Tuberous sclerosis 1 protein homolog (tsc1), Schizosaccharomyces pombe

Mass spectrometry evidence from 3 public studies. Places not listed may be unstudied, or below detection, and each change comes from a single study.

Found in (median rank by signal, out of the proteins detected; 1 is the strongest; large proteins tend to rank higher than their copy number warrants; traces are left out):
• cultured cells	rank 1700 of 3000 (2 studies, 1600 to 1800)

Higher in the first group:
• Schizosaccharomyces pombe whole-cell lysates; phosphate-free medium for 8 h vs before starvation: 1.4x
• Schizosaccharomyces pombe whole-cell lysates; phosphate-free medium for 12 h vs before starvation: 1.4x
• Schizosaccharomyces pombe whole-cell lysates; phosphate-free medium for 24 h vs before starvation: 1.4x